TAX1BP1 (Tax1-binding protein 1), Homo sapiens (entries 1 to 237 of 474)

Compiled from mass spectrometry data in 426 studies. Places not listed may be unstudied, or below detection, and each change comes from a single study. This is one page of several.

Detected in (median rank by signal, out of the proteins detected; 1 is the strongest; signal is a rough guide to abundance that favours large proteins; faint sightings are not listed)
- foreskin fibroblasts; no. 380 of 7200 (1 study)
- iPSC-derived retinal pigment epithelium; no. 450 of 7600 (1 study)
- A549-hACE2 cells (Homo sapiens with Severe acute respiratory syndrome coronavirus 2); no. 490 of 6700 (1 study)
- A549-hACE2 cells; no. 520 of 6700 (1 study)
- OCI-Ly1 cells; no. 610 of 7900 (1 study)
- 1BR3-hTERT cells; no. 620 of 7400 (1 study)
- COR-L24 cells; no. 670 of 8500 (1 study)
- NCI-H1568 cells; no. 840 of 7200 (1 study)
- Ewing sarcoma cells; no. 850 of 7300 (1 study)
- BT-20 cells; no. 960 of 8100 (1 study)
- prefrontal cortex; no. 1000 of 8500 (1 study)
- skull; no. 820 of 5100 (1 study)
- SNU-C5 cells; no. 1000 of 8000 (1 study)
- SNU-C5 cells (Homo sapiens with Escherichia coli); no. 1100 of 9100 (1 study)
- vertebra bone marrow; no. 870 of 5400 (1 study)
- skin-derived mast cells; no. 790 of 4100 (1 study)
- pelvis bone marrow; no. 940 of 5500 (1 study)
- vertebra; no. 1000 of 5700 (1 study)
- valve interstitial cells; no. 1200 of 7600 (1 study)
- retinal pigment epithelium; no. 1200 of 7100 (1 study)
- neuroblastoma cells; no. 920 of 3800 (1 study)
- mesangial cells; no. 1200 of 6800 (1 study)
- gastric cancer cell lines; no. 1400 of 7500 (1 study)
- BT-549 cells; no. 1200 of 5900 (4 studies, 280 to 2400)
- SIG-M5 cells; no. 1200 of 5800 (1 study)
- embryoid bodies; no. 1400 of 7200 (1 study)
- K029A cells; no. 1300 of 6600 (1 study)
- LNCaP AI cells; no. 1300 of 6700 (1 study)
- WM239A cells; no. 1400 of 7200 (1 study)
- U1 cells (Homo sapiens with Human immunodeficiency virus 1); no. 1400 of 6400 (1 study)
- RC-K8 cells; no. 1600 of 7800 (1 study)
- fibroblasts (Homo sapiens with Human betaherpesvirus 5); no. 1600 of 6900 (1 study)
- KM12L4a cells; no. 1400 of 5600 (1 study)
- pelvis; no. 1400 of 5400 (1 study)
- OCI cells; no. 1100 of 2900 (1 study)
- liver spheroids; no. 1600 of 5900 (1 study)
- SK-MEL-28 cells; no. 2100 of 11000 (1 study)
- HFFF-TERT fibroblasts (Homo sapiens with Human betaherpesvirus 5); no. 1700 of 7000 (2 studies, 1300 to 2200)
- HFFF-TERT fibroblasts (Homo sapiens with Vaccinia virus); no. 1700 of 6900 (2 studies, 1200 to 2300)
- HaCaT cells (Homo sapiens with Human alphaherpesvirus 1); no. 1600 of 5800 (1 study)
- MEL202 R625G-DEG cells; no. 1900 of 7900 (1 study)
- NCI-H1650 cells; no. 1300 of 3300 (1 study)
- U251 cells; no. 1300 of 3600 (1 study)
- HPAC cells; no. 1800 of 6100 (1 study)
- A549-ACE2 cells; no. 1700 of 6000 (2 studies, 1600 to 1900)
- heart left ventricle; no. 1600 of 5300 (2 studies, 710 to 2600)
- A-498 cells; no. 1700 of 5300 (2 studies, 1100 to 2200)
- LM2 cells; no. 2000 of 7400 (1 study)
- A549-ACE2 cells (Homo sapiens with Severe acute respiratory syndrome-related coronavirus); no. 1800 of 5700 (1 study)
- HFFF-TERT fibroblasts; no. 1900 of 6900 (2 studies, 1600 to 2300)
- RKO cells; no. 2000 of 7000 (3 studies, 1600 to 3900)
- U937 cells; no. 1700 of 5400 (6 studies, 1300 to 2400)
- Kasumi-1 cells; no. 1500 of 4200 (1 study)
- white matter; no. 2000 of 6900 (1 study)
- naive pluripotent stem cells; no. 1600 of 4300 (1 study)
- skull bone marrow; no. 1600 of 4300 (1 study)
- Caco-2 cells; no. 2100 of 7100 (2 studies, 930 to 3200)
- 2-cell embryo; no. 1900 of 6100 (1 study)
- DAOY cells; no. 2100 of 7000 (1 study)
- TEX cells; no. 2000 of 6800 (1 study)
- testis; no. 1900 of 5700 (1 study)
- colorectal tumor; no. 2500 of 10000 (1 study)
- osteoblasts; no. 2200 of 7100 (1 study)
- urothelial cells; no. 2200 of 7500 (1 study)
- A549 cells (Homo sapiens with Severe acute respiratory syndrome coronavirus 2); no. 1900 of 5500 (2 studies, 1500 to 2400)
- germinal vesicle oocytes; no. 2000 of 6000 (1 study)
- AsPC-1 cells; no. 2100 of 6700 (1 study)
- hematopoietic stem cells; no. 1600 of 3500 (1 study)
- urothelial cells (Homo sapiens with BK polyomavirus); no. 2300 of 7500 (1 study)
- mammary epithelial and breast cancer cell lines; no. 1800 of 4300 (1 study)
- DU145 cells; no. 2200 of 6200 (2 studies, 2100 to 2200)
- fibroblasts (Homo sapiens with Murine respirovirus); no. 2400 of 7300 (1 study)
- 1321N1 cells; no. 2900 of 11000 (1 study)
- NB4 cells; no. 2000 of 4900 (2 studies, 1400 to 2600)
- SW480 and SW620 cells; no. 1700 of 3700 (1 study)
- AML cells; no. 2200 of 6200 (2 studies, 1600 to 2900)
- Calu-3 cells (Homo sapiens with Severe acute respiratory syndrome coronavirus 2); no. 2400 of 7400 (3 studies, 2400 to 3600)
- A549-ACE2 cells (Homo sapiens with Severe acute respiratory syndrome coronavirus 2); no. 2200 of 6000 (2 studies, 1900 to 2500)
- NALM-6 cells; no. 2600 of 8100 (1 study)
- MCF7 cells; no. 2400 of 6700 (8 studies, middle half 1600 to 2700)
- fibroblasts (Homo sapiens with human cytomegalovirus); no. 2300 of 6600 (1 study)
- coronary artery smooth muscle cells; no. 1800 of 4000 (1 study)
- SK-BR-3 cells; no. 2200 of 5700 (2 studies, 1900 to 2400)
- IMR-90 cells; no. 2500 of 7500 (1 study)
- Panc 10.05 cells; no. 2200 of 5500 (1 study)
- HFFF2 cells (Homo sapiens with Human betaherpesvirus 5); no. 2400 of 6800 (1 study)
- HCCLM3 cells; no. 2300 of 5800 (1 study)
- MFM223 and MDA-MB-231 cells; no. 2500 of 6900 (1 study)
- HL-60 cells; no. 2200 of 5400 (5 studies, 1200 to 3900)
- T47D cells; no. 2300 of 5800 (2 studies, 1700 to 2900)
- BT-474 cells; no. 2300 of 5800 (4 studies, 1700 to 5100)
- PL-21 cells; no. 2300 of 5700 (1 study)
- Ramos cells; no. 2500 of 6800 (1 study)
- osteosarcoma cells; no. 2600 of 7100 (1 study)
- KBM-7 cells; no. 2700 of 7500 (1 study)
- fibroblasts; no. 2600 of 7000 (2 studies, 2500 to 2800)
- Calu-3 cells; no. 2700 of 7400 (2 studies, 2400 to 3000)
- SiHa cells (Homo sapiens with Human papillomavirus type 16); no. 2000 of 3900 (1 study)
- kidney tubular epithelial cells; no. 3100 of 9200 (1 study)
- TIG-3 cells; no. 2600 of 6700 (1 study)
- renal proximal tubular epithelial cells; no. 2800 of 7500 (1 study)
- A549 cells (Homo sapiens with Simian adenovirus Y25 with Severe acute respiratory syndrome coronavirus 2); no. 2600 of 6400 (1 study)
- PLB-985 cells; no. 2500 of 5900 (1 study)
- cancer cell lines; no. 2700 of 6900 (2 studies, 1800 to 3700)
- RCC4 cells; no. 2600 of 6300 (1 study)
- MM6 cells; no. 2500 of 5900 (1 study)
- GAMG cells; no. 2700 of 7000 (2 studies, 1700 to 3700)
- imBMEP-A cells; no. 1900 of 3500 (1 study)
- OV81.2 cells; no. 2800 of 7200 (1 study)
- luminal progenitor cells; no. 2500 of 5800 (1 study)
- renal proximal tubular epithelial cells (Homo sapiens with BK polyomavirus); no. 2900 of 7500 (1 study)
- MUTZ-3 cells; no. 2200 of 4200 (1 study)
- LGG275 astrocytoma cells; no. 2500 of 5300 (1 study)
- MDA-MB-231 cells; no. 2500 of 5700 (21 studies, middle half 1800 to 3500)
- Hep3B2.1-7 cells; no. 2800 of 6600 (1 study)
- THP-1 cells; no. 2700 of 6100 (9 studies, middle half 2600 to 3300)
- KM12 cells; no. 2600 of 5500 (2 studies, 2400 to 2700)
- ABC-1 cells; no. 2000 of 3300 (1 study)
- OV231 cells; no. 2900 of 7200 (1 study)
- MIA PaCa-2 cells; no. 2900 of 6800 (5 studies, 1700 to 4500)
- Flp-In 293 cells; no. 3100 of 7700 (1 study)
- HT-1080 cells; no. 3300 of 8900 (1 study)
- thoracic aorta; no. 2900 of 6800 (1 study)
- neutrophils; no. 2200 of 3800 (2 studies, 1700 to 2700)
- CHME3 cells; no. 2200 of 3800 (1 study)
- MDA-MB-468 cells; no. 3000 of 6700 (3 studies, 2700 to 3000)
- HFFF-TERT fibroblasts (Homo sapiens with human cytomegalovirus); no. 2800 of 5800 (1 study)
- A549 cells; no. 3100 of 7200 (17 studies, middle half 1700 to 3700)
- iPSC-derived neural cells; no. 3300 of 8300 (1 study)
- pancreatic neuroendocrine neoplasm; no. 3000 of 7000 (1 study)
- Tig120 fibroblasts; no. 2100 of 3500 (1 study)
- U2OS cells; no. 3100 of 7000 (10 studies, middle half 2300 to 4400)
- PANC-1 cells; no. 3100 of 7200 (4 studies, 1600 to 3400)
- metastatic pancreatic ductal adenocarcinoma tumor; no. 3100 of 7000 (1 study)
- Hs 578T cells; no. 2800 of 5600 (2 studies, 2000 to 3500)
- HFFF2 cells; no. 3000 of 6700 (1 study)
- giant cell tumor of bone cells; no. 3100 of 7000 (1 study)
- THP-1 macrophages; no. 3000 of 6300 (2 studies, 2200 to 3800)
- temporal cortex; no. 2600 of 4800 (2 studies, 2600 to 2700)
- NCI-H929 cells; no. 3500 of 8500 (1 study)
- blood neutrophils; no. 2100 of 3100 (3 studies, 1900 to 3100)
- THP-1 macrophages (Homo sapiens with Vaccinia virus); no. 3300 of 7200 (1 study)
- premotor cortex; no. 2400 of 3700 (1 study)
- SKM-1 cells; no. 3000 of 6000 (1 study)
- JJN-3 cells; no. 3600 of 8400 (1 study)
- SNU-423 cells; no. 3200 of 6600 (1 study)
- melanoma; no. 3400 of 7400 (2 studies, 3200 to 3600)
- lymphoma cell lines; no. 3800 of 9100 (1 study)
- induced neurons; no. 3500 of 7800 (2 studies, 2700 to 4300)
- bone marrow mesenchymal stem cells; no. 3300 of 7100 (1 study)
- DLD-1 cells; no. 2500 of 3800 (9 studies, middle half 1500 to 2900)
- Caco-2 cells (Homo sapiens with Severe acute respiratory syndrome coronavirus 2); no. 3500 of 7400 (1 study)
- Mono-Mac-6 cells; no. 3100 of 6000 (1 study)
- glioma stem cells; no. 3800 of 8500 (2 studies, 2600 to 4900)
- patient-derived tumoroids; no. 3300 of 6600 (1 study)
- colorectal cancer organoids; no. 3300 of 6300 (2 studies, 2900 to 3600)
- synovial membrane; no. 3400 of 7000 (1 study)
- embryonic stem cells; no. 3900 of 9000 (3 studies, 1700 to 4000)
- cerebral cortex; no. 3200 of 6200 (2 studies, 2600 to 3900)
- HCT116 cells; no. 3600 of 7600 (6 studies, 2500 to 4300)
- K562 cells; no. 3600 of 7500 (11 studies, middle half 3400 to 4800)
- HepG2 cells; no. 3500 of 7200 (7 studies, 2000 to 5800)
- iPSC-derived astrocytes (Homo sapiens with JC polyomavirus); no. 3700 of 7600 (1 study)
- H4 cells; no. 3000 of 5100 (1 study)
- prostate cancer organoids; no. 3600 of 7100 (1 study)
- SW1990 cells; no. 3600 of 7000 (1 study)
- hippocampus; no. 2900 of 4700 (2 studies, 2400 to 3500)
- HCT-15 cells; no. 3300 of 5900 (2 studies, 3200 to 3300)
- MD55A3 cells; no. 3800 of 7700 (1 study)
- dermal fibroblasts; no. 3400 of 6200 (4 studies, 2400 to 5400)
- KM12C cells; no. 3600 of 6800 (1 study)
- T-ALL cells; no. 3700 of 7500 (1 study)
- colon organoids; no. 3600 of 6800 (1 study)
- MM.1S cells; no. 3700 of 7100 (2 studies, 3500 to 3900)
- HEK293T cells; no. 3900 of 8000 (6 studies, 1500 to 6200)
- MV4-11 cells; no. 3700 of 7000 (4 studies, 2400 to 5700)
- Ishikawa cells; no. 3600 of 6800 (1 study)
- iPSC-derived cardiomyocytes; no. 3600 of 6500 (3 studies, 2500 to 6400)
- perirhinal cortex; no. 3100 of 4900 (1 study)
- SU.86.86 cells; no. 4000 of 7900 (1 study)
- HEK293 cells; no. 3900 of 7400 (8 studies, middle half 3100 to 4200)
- A549 cells (Homo sapiens with Influenza A virus); no. 4100 of 8600 (3 studies, 3800 to 5000)
- SW1463 cells; no. 4200 of 8600 (1 study)
- MDA-MB-231-LM2 cells; no. 3300 of 5600 (1 study)
- LS180 cells; no. 4700 of 11000 (1 study)
- A431 cells; no. 4000 of 8000 (2 studies, 3700 to 4300)
- HUVEC; no. 3700 of 6500 (1 study)
- LS1034 cells; no. 4000 of 7900 (1 study)
- cholangiocytes; no. 3900 of 7500 (1 study)
- 22Rv1 cells; no. 3800 of 7000 (2 studies, 3300 to 4300)
- SH-SY5Y cells; no. 4200 of 8400 (9 studies, middle half 3000 to 4700)
- AGS cells; no. 3300 of 5300 (3 studies, 2900 to 4300)
- cancer-associated fibroblasts; no. 3600 of 6400 (1 study)
- OCI-AML2 cells; no. 3600 of 6100 (1 study)
- GSC456 glioblastoma stem cells; no. 3800 of 7000 (1 study)
- MelJuSo cells; no. 3700 of 6700 (1 study)
- esophagus; no. 3600 of 6000 (1 study)
- NB1 cells; no. 4200 of 8300 (2 studies, 3300 to 5100)
- Huh1 cells; no. 3500 of 5900 (2 studies, 2400 to 4700)
- PC-3 cells; no. 4000 of 7200 (4 studies, 2000 to 5700)
- CA1 region of hippocampus; no. 3400 of 5300 (1 study)
- cortical organoids; no. 3300 of 4900 (2 studies, 3200 to 3300)
- T-REx-293 cells; no. 4400 of 8900 (1 study)
- prostate cancer cells; no. 3600 of 5800 (2 studies, 720 to 6500)
- ovarian clear cell carcinoma cells; no. 3700 of 6100 (1 study)
- induced pluripotent stem cells; no. 4200 of 7900 (8 studies, middle half 3100 to 5100)
- NCI-H660 cells; no. 4600 of 9500 (1 study)
- LM3 cells; no. 3400 of 5300 (1 study)
- cerebral organoids; no. 3800 of 6500 (4 studies, 2900 to 4800)
- induced hepatocytes; no. 3600 of 5900 (1 study)
- ML-2 cells; no. 3600 of 5800 (1 study)
- OVCAR-8 cells; no. 3900 of 6600 (1 study)
- SUM159PT cells; no. 4100 of 7200 (1 study)
- Huh7 cells; no. 4300 of 7900 (6 studies, 2100 to 5200)
- lentoid bodies; no. 4500 of 8700 (1 study)
- HaCaT cells; no. 4400 of 8400 (3 studies, 950 to 5800)
- CD4+ T cells; no. 4200 of 7700 (1 study)
- left ventricle; no. 4000 of 6700 (2 studies, 3300 to 4700)
- cultured cancer cells; no. 4400 of 8300 (1 study)
- MOLT-4 cells; no. 3800 of 6100 (1 study)
- SW480 cells; no. 4200 of 7400 (6 studies, 1300 to 4500)
- HAP1 cells; no. 4200 of 7400 (4 studies, 3100 to 5100)
- trophectoderm-like cells; no. 4600 of 8600 (1 study)
- medulloblastoma; no. 4500 of 8200 (1 study)
- PEO1 cells; no. 4000 of 6300 (1 study)
- cultured adipocytes; no. 3900 of 6000 (1 study)
- medulloblastoma tumor; no. 4600 of 8300 (1 study)
- hESC-derived organoids; no. 4300 of 7200 (1 study)
- pleura; no. 3800 of 5500 (1 study)
- colon goblet cells; no. 4200 of 6800 (1 study)
- glioblastoma cells; no. 4800 of 8700 (2 studies, 2900 to 6700)
- OVCAR-3 cells; no. 4800 of 8700 (2 studies, 3300 to 6300)
- Jurkat cells; no. 4500 of 7600 (6 studies, 1700 to 5800)
- OCI-AML3 cells; no. 4000 of 6000 (1 study)
- KM12SM cells; no. 4200 of 6700 (1 study)
- EOL-1 cells; no. 4000 of 5900 (1 study)
- kidney; no. 4200 of 6400 (1 study)